**Felis catus GAA Lysosomal alpha-glucosidase**

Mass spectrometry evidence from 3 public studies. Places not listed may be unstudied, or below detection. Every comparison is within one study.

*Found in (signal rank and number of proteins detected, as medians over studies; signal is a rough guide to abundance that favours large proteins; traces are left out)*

* urine: no. 100 of 200 (1 study)
* oocytes: no. 1100 of 3200 (1 study)
* renal cortex: no. 1400 of 2600 (1 study)
* renal medulla: no. 1600 of 2400 (1 study)